## Serum lipids of untreated adult Sprague-Dawley rats, negative-ion lipidomics

Serum was collected from young adult male and female Sprague-Dawley rats before a sham procedure, so the animals were untreated at sampling. Lipids were extracted with isopropanol and analysed by reversed-phase LC-MS in negative ion mode. This mode detects phospholipids, sphingolipids and free fatty acids, and it often resolves the individual fatty acyl chains of phospholipids.

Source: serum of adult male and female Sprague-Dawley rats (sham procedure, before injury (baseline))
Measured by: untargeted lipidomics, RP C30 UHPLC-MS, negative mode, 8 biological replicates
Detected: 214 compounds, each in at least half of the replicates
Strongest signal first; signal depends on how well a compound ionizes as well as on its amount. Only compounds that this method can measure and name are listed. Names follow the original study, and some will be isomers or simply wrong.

LPC 18:0
PC 16:0_18:2
PC 18:0_18:2
PC 18:0_20:4
LPC 18:2
PC 16:0_20:4
PI 18:0_20:4
PC 16:0_18:1
LPC 20:4
SM 42:2;O2
SM 42:1;O2
PC 18:0_22:6
PC 38:6
PC 18:1_18:2
PC 36:1
SM 34:1;O2
LPC 16:0
SM 41:1;O2
PC 18:2_18:2
PC 38:5
SM 42:3;O2
SM 40:1;O2
Cer 18:1;O2/24:0
PC 18:2_20:4
PI 16:0_20:4
PC 16:0_16:0
PC 16:0_20:5
PC 16:0_18:0
PE 18:0_20:4
LPC 17:0
PC 18:0_20:3
LPC 20:3
PC 17:0_18:2
Cer 42:2;O2
PI 18:0_18:2
SM 43:1;O2
PC 18:1_18:1
SM 35:1;O2
PE 18:0_18:2
SM 34:2;O2
LPC 16:1
PC 16:0_20:3
LPE 16:0
LPE 18:0
PC 18:0_22:5
PC 17:0_20:4
PC 16:0_18:3
PI 16:0_18:2
PC 20:4_20:4
PC O-16:0/20:4
SM 41:2;O2
PC 32:1
PC 18:0_20:2
PE O-18:1/20:4
PC 18:1_22:6
PC P-18:1/20:4
HexCer 42:1;O2
LPC 15:0
LPE 20:0
PI 18:1_20:4
FA 20:4;O
Cer 41:1;O2
LPC 20:5
SM 40:2;O2
PE 16:0_18:2
PC 18:0_18:0
SM 36:1;O2
PE O-38:7
PC O-18:1/16:0
PI 18:0_20:3
PE O-40:7
Cer 42:0;O3
PC 18:2_19:0
Cer 40:1;O2
PC 14:0_18:2
PC 18:0_22:4
LPE 20:4
PI 18:1_18:2
LPC 14:0
LPE O-18:2
PC 19:0_20:4
PC O-18:0/20:4
PC 17:0_18:1
PE O-16:1/20:4
PS 38:5
PE P-18:0/22:3
PI 34:1
PI 18:0_22:6
SM 38:1;O2
PE 16:0_20:4
PE 18:1_18:2
PC O-16:2/22:5
PE 18:0_18:1
PE O-18:1/22:4
PC 14:0_16:0
PE O-38:4
SM 40:0;O3
PC 33:1
HexCer 40:1;O2
PC O-16:0/16:0
PS 18:0_20:4
SM 36:2;O2
LPE O-18:0
HexCer 42:2;O2
PC O-16:1/20:4
Cer 42:0;O2
SM 44:2;O2
LPC 19:0
PC 20:4_22:6
PE P-20:0/20:4
PC 16:1_20:4
PC O-40:9
Cer 34:1;O2
PI 18:0_22:5
PE O-20:0/18:2
PE 18:0_22:6
FA 20:4
PE O-40:8
PE O-20:1/22:6
FA 18:2;O2
SM 44:1;O2
PE O-18:0/22:4
PS 18:0_22:6
SM 39:1;O2
PI 18:0_18:1
PC O-16:0/22:6
PI 18:1_18:1
PC O-18:0
LPE 22:6
LPC 19:1
FA 18:0;O
LPC 22:0
FA 18:1;O
Cer 44:1;O2
PC O-16:0/22:4
PE O-34:2
PS 40:0
FA 22:6
PI 18:0_22:4
Cer 43:1;O2
PC O-20:0/20:4
PE O-20:1/22:4
PC 18:1_20:1
PE 16:0_18:1
LPC 22:4
PE O-16:0/20:4
PE O-16:0/22:4
PC O-16:1/16:0
PC 20:4_24:1
PE 18:0_20:5
FA 22:6;O
PC O-38:1 or PC P-38:0
Cer 44:2;O2
Cer 41:2;O2
SM 34:0;O2
FA 18:2
PS 20:4/20:4
FA 18:1
PC 20:1_22:6
HexCer 42:1;O3
PC 40:9
FA 20:5;O
PC O-18:2/20:4
LPC 22:5
PE O-18:1/22:5
PE O-18:2/22:4
Cer 38:1;O2
PE O-38:6
PC O-34:3 or PC P-34:2
FA 18:1;O2
PC 18:1_22:0
SM 38:2;O2
PC O-40:5 or PC P-40:4
PC O-36:1
PC 17:0_22:6
FA 18:3;O2
PE 18:2_20:4
Cer 40:2;O2
PS 18:0_18:1
FA 16:1;O
PC O-18:1 or PC P-18:0
PC 18:1_24:0
PE 16:0_20:5
FA 18:2;O
PC O-18:0/18:1
PS O-20:3/22:4
PC 23:0
PE 40:7
PE O-17:1/20:4
PC 18:2_22:5
HexCer 42:3;O2
PE O-18:2/22:5
FA 18:0
PC 20:1_20:4
FA 16:0
HexCer 34:1;O2
FA 16:2;O2
FA 16:1;O2
PC O-26:1
HexCer 38:1;O2
LPC 24:0
PC 16:0_22:5
PC 37:8
FA 20:5
FA 22:5
HexCer 44:2;O2
FA 18:0;O2
FA 22:4;O
FA 16:2
FA 24:1
FA 22:5;O
PC 34:5
FA 20:3;O
FA 22:4

Phosphatidylcholines carrying linoleate or arachidonate, lysophosphatidylcholines, and the phosphatidylinositol PI 18:0_20:4 rank highest. Sphingomyelins and very-long-chain ceramides such as Cer 18:1;O2/24:0 follow. Free and oxidised fatty acids are detected but rank low.